PPIA Peptidyl-prolyl cis-trans isomerase in Gallus gallus [D0EKR3]

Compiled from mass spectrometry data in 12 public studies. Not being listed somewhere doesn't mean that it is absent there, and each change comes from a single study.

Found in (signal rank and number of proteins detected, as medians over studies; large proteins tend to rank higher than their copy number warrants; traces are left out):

- chondrogenic micromass culture	#8 of 5900 (1 study)
- brain	#10 of 6300 (1 study)
- DT40 cells	#14 of 5100 (2 studies, 12 to 15)
- skeletal muscle	#8 of 1000 (1 study)
- liver	#20 of 3300 (2 studies, 15 to 24)
- bursa of Fabricius (Gallus gallus with Reticuloendotheliosis virus)	#290 of 5600 (1 study)
- blood plasma	#120 of 660 (1 study)
- breast muscle	#170 of 840 (2 studies, 160 to 170)

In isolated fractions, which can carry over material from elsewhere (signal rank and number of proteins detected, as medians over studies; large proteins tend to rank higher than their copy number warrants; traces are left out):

- DT40 cells, chromatin	#6 of 4200 (1 study)
- pectoralis major muscle, sarcoplasmic reticulum	#87 of 1700 (1 study)

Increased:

- chondrogenic micromass cultures from chicken embryonic limb bud chondroprogenitor cells | day 15 vs day 1 of chondrogenic culture | 1.9× (n=3)

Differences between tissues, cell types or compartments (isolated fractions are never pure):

- Gallus gallus embryo cells | migrasomes (trypsin) vs cell body | 1.3× lower (n=2)